CEP95 – Centrosomal protein of 95 kDa, Homo sapiens [Q96GE4]

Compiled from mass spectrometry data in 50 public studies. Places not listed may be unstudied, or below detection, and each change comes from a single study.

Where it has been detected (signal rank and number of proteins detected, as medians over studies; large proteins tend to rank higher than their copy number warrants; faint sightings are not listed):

• bronchial epithelial cells	no. 1200 of 3700 (1 study)
• OVCAR-3 cells	no. 3100 of 7300 (1 study)
• OV231 cells	no. 3900 of 7200 (1 study)
• A375 cells	no. 4100 of 7600 (2 studies, 2000 to 6100)
• Jurkat cells	no. 4300 of 7700 (1 study)
• MEL202 R625G-DEG cells	no. 4400 of 7900 (1 study)
• cultured breast cell line	no. 4400 of 6900 (1 study)
• D283 Med cells	no. 5200 of 9600 (1 study)
• HEK293T cells	no. 4600 of 7400 (3 studies, 2700 to 7000)
• RC-K8 cells	no. 4800 of 7800 (1 study)
• induced pluripotent stem cells	no. 4900 of 7900 (4 studies, 4800 to 6200)
• HCT116 cells	no. 5300 of 8800 (4 studies, 4900 to 6300)
• OCI-Ly1 cells	no. 5200 of 7900 (1 study)
• iPSC-derived astrocytes (Homo sapiens with JC polyomavirus)	no. 5100 of 7600 (1 study)
• embryoid bodies	no. 5800 of 9500 (1 study)
• SEM cells	no. 5400 of 8100 (1 study)
• HEK293 cells	no. 5800 of 8900 (2 studies, 5400 to 6100)
• LS180 cells	no. 7400 of 11000 (1 study)

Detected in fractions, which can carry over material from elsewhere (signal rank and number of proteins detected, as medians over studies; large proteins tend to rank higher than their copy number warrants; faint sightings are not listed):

• KE-37 cells, centrosomes	no. 380 of 3000 (1 study)

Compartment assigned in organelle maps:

• mitochondrion (UniProt gives cytoplasm and cytoskeleton)	NCI-H727 cells
• centrosome	HEK293 cells

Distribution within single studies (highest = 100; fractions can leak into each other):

• HCC38 cells 100, CAL-51 cells 84, HCC1143 cells 74, MCF7 cells 72, down to BT-20 cells 57
• MDA-MB-453 cells 100, HCC1599 cells 91, SUM185PE cells 75, HCC1937 cells 62, down to MDA-MB-468 cells 50

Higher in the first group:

• BRAF inhibitor-resistant vs sensitive A375 cells — human A375 melanoma cells — 6.8-fold (n=3)
• auxin-induced UPF1 depletion (12 h) vs DMSO — human HCT116 cells with auxin-inducible degron-tagged UPF1 — 2-fold (n=3)
• auxin-induced UPF1 depletion (15 h) vs DMSO — human HCT116 cells with auxin-inducible degron-tagged UPF1 — 1.8-fold (n=5)
• auxin-induced UPF1 depletion (18 h) vs DMSO — human HCT116 cells with auxin-inducible degron-tagged UPF1 — 1.7-fold (n=5)
• auxin-induced UPF1 depletion (24 h) vs DMSO — human HCT116 cells with auxin-inducible degron-tagged UPF1 — 1.6-fold (n=4)
• MG132 vs DMSO in complete medium — human HEK293T cells — 3-fold (n=4)
• Torin2 (24 h) vs DMSO — human HMC3 microglial cells — 5.3-fold (n=3)

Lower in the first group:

• 20 µM E2 vs untreated — human BT474 breast cancer cells — 2.1-fold (n=4)
• invasive carcinoma vs FOXJ1-negative epithelium — laser-microdissected epithelial cells from human fallopian tube lesions and high-grade serous carcinoma — 1.7-fold (n=6)
• CB039 (24 h) vs DMSO — human HCT-116 colon cancer cells — 3.7-fold (n=4)
• CB093 (24 h) vs DMSO — human HCT-116 colon cancer cells — 1.9-fold (n=4)
• PHD2 and GSTP1 double knockout vs control — human HT29 colorectal cancer cells — 1.9-fold (n=3)
• day 2 vs day 0 of neuronal differentiation — H9 human embryonic stem cells differentiating into induced neurons by NGN2 induction — 1.7-fold (n=2)
• day 4 vs day 0 of neuronal differentiation — H9 human embryonic stem cells differentiating into induced neurons by NGN2 induction — 1.6-fold (n=2)
• day 6 vs day 0 of neuronal differentiation — H9 human embryonic stem cells differentiating into induced neurons by NGN2 induction — 1.3-fold (n=2)
• day 8 vs day 0 of neuronal differentiation — H9 human embryonic stem cells differentiating into induced neurons by NGN2 induction — 1.7-fold (n=2); this study has 2 more such comparisons
• day 17 of differentiation vs day 0 — human induced pluripotent stem cells differentiated into keratinocytes in culture — quantified only in Day 0 (n=5)
• compound T (48 h) vs DMSO — human LNCaP cells — 2.6-fold (n=3)
• compound T (48 h) vs DMSO — human PC3 cells — 3.3-fold (n=3)
• differentiation for 10 days vs undifferentiated, wild type — human SH-SY5Y neuroblastoma cells — 1.9-fold (n=3)
• acidic pH 6.4 vs pH 7.4, both in hypoxia — human SW1222 colorectal cancer cells — 1.7-fold (n=3)
• 2% DMSO vs N2B27 medium without DMSO — human naive pluripotent stem cells differentiated in 2D culture toward trophectoderm — 2.2-fold

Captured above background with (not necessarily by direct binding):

• RAF1-TurboID vs GFP-TurboID, both in full medium — streptavidin pull-downs of biotinylated proteins from human cells with doxycycline-inducible TurboID fusions — 2-fold (n=3)
• RAF1 catalytic domain-TurboID vs GFP-TurboID, both in full medium — streptavidin pull-downs of biotinylated proteins from human cells with doxycycline-inducible TurboID fusions — 2.5-fold (n=3)
• PSMA4-miniTurbo pull-down vs miniTurbo-only control pull-down, both untreated — streptavidin pull-downs of biotinylated proteins from human HEK293 (Flp-In T-REx) cells expressing PSMA4-miniTurbo vs streptavidin pull-downs of biotinylated proteins from human HEK293 (Flp-In T-REx) cells expressing miniTurbo alone — 2.6-fold (n=4)
• APEX2-ULK1 vs APEX2 alone, both with non-targeting siRNA — APEX2 proximity-labelling streptavidin pull-downs from human HEK293 Flp-In T-REx cells — quantified only in APEX2-ULK1, control siRNA (n=3)
• 1 µM XO44 probe vs no probe (DMSO only) — XO44 probe pull-downs from human MV4-11 cells — quantified only in Probe only (n=2)
• TurboID-TRIM52 pull-down vs TurboID-EGFP pull-down, both untreated — streptavidin pull-downs of biotinylated proteins from human RKO cells expressing TurboID-TRIM52 vs streptavidin pull-downs of biotinylated proteins from human RKO cells expressing TurboID-EGFP — quantified only in TRIM52 untreated (n=3)
• APEX2-ULK1 wild type vs APEX2 alone, both tethered to mitochondria — APEX2 proximity-labelling streptavidin pull-downs from human U2OS Flp-In T-REx cells expressing mitochondria-anchored FRB-FIS1 — quantified only in ULK1 wild-type (n=3)

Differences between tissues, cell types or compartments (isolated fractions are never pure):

• FOXJ1-positive vs FOXJ1-negative epithelium — laser-microdissected epithelial cells from human fallopian tube lesions and high-grade serous carcinoma — 2.3-fold higher (n=25)
• microsomes vs cell lysate — human HEK293T cells expressing cleavable epitope-tagged REEP5 — 1.5-fold higher (n=3)

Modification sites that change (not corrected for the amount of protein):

• S212 phosphorylation (Q96GE4): 30 min anti-IgM stimulation vs unstimulated, both with DMSO solvent — human BL-2 Burkitt lymphoma cells — 1.7-fold higher (n=2)
• S215 phosphorylation (Q96GE4): 30 min anti-IgM stimulation vs unstimulated, both with DMSO solvent — human BL-2 Burkitt lymphoma cells — 1.6-fold higher (n=2)
• S243 phosphorylation (Q96GE4): 10% serum (10 min) vs untreated — human DLD-1 cells — 2-fold lower (n=4)
• S353 phosphorylation (Q96GE4): 30 min anti-IgM stimulation vs unstimulated, both with DMSO solvent — human BL-2 Burkitt lymphoma cells — 1.4-fold lower (n=2)
• S419 and/or S422 phosphorylation (Q96GE4): hypoxia and glucose deprivation vs normoxia and glucose-replete — human 5637 bladder cancer cells — quantified only in 5637 normoxia (n=3)
• S449 phosphorylation (Q96GE4): 10% serum (10 min) vs untreated — human DLD-1 cells — 7.8-fold lower (n=4)
• S451 phosphorylation (Q96GE4): 10% serum (10 min) vs untreated — human ML-1 cells — 22-fold lower (n=4)
• S453 phosphorylation (Q96GE4): cisplatin for 24 h vs untreated, V5 control cells — human OVCAR5 ovarian cancer cells — 3.6-fold higher (n=4)
• S453 phosphorylation (Q96GE4): cisplatin for 24 h vs untreated, V5-CT45 cells — human OVCAR5 ovarian cancer cells — 3-fold higher (n=4)